Fusobacterium nucleatum cultures in Mega medium after 48 h versus 6 h of anaerobic growth: C18 negative-mode metabolites

Fusobacterium nucleatum is an anaerobic oral and gut bacterium linked to intestinal inflammation and colorectal cancer. Here it was grown anaerobically at 37 °C in Mega medium, a rich broth containing peptone, yeast and meat extracts, several sugars, Tween 80 and short-chain fatty acids. Whole cultures, cells and medium together, were extracted with methanol at an early and a late time point and profiled by reversed-phase LC-MS in negative ion mode.

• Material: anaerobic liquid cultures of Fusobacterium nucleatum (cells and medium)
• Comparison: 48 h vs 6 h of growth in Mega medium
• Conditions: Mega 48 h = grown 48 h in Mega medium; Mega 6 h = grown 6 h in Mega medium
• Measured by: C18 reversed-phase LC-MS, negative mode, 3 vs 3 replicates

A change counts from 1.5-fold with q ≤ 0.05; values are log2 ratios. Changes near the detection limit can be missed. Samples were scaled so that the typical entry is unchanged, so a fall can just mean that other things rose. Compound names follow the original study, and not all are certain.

Of 57 compounds tested, 17 were higher and 2 lower in “Mega 48 h” than in “Mega 6 h”.

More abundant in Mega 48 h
Compound	Log2 ratio
Myristoleic acid	+4.5
10-Pentadecenoic acid	+4.4
2-Hydroxyisobutyric acid	+3.5
Palmitoleic acid	+3.3
11-Methyllauric acid	+3.1
Myristic acid	+3.0
Hydroxypropionic acid	+1.6
N-Formylmethionine	+1.6
FA 17:1	+1.3
Oleic acid	+1.2
Lauric acid	+0.9
Pentadecanoic acid	+0.9
13-HODE	+0.9
Eicosenoic acid	+0.8
Tridecylic acid	+0.8
14-Pentadecenoic acid	+0.8
12,13-DiHOME	+0.7

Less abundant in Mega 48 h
Name	Log2 ratio
Ribothymidine	-2.4
Hexose	-0.8

Most of the metabolites that rise are free fatty acids, led by myristoleic, 10-pentadecenoic, palmitoleic and myristic acids, together with odd-chain and branched species. These are common bacterial membrane fatty acids, so they may be released from membrane lipids as the culture ages. Because the samples include spent medium, lower hexose and ribothymidine probably reflect uptake or breakdown of medium components rather than changes inside the cells.